**Caenorhabditis elegans Queuine tRNA-ribosyltransferase accessory subunit 2 (tgt-2) [Q9NEU3]**

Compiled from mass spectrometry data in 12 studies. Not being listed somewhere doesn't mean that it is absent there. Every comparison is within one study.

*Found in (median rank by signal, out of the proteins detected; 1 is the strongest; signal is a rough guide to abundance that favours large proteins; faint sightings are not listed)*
* young adult  rank 1800 of 5400 (1 study)
* gonad  rank 1900 of 2700 (1 study)
* whole animal  rank 3000 of 5000 (3 studies, 2600 to 3200)
* whole body  rank 3100 of 5200 (4 studies, 2500 to 3400)
* L4 larva  rank 3400 of 6000 (1 study)
* whole organism  rank 3300 of 4900 (3 studies, 2900 to 3600)

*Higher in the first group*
* whole adult Caenorhabditis elegans worms fed E. coli HT115 | ncl-1 RNAi vs control RNAi at adult day 2 | 1.7x (n=5)
* whole adult Caenorhabditis elegans worms fed E. coli HT115 | ncl-1 RNAi vs control RNAi at adult day 6 | 1.8x (n=5)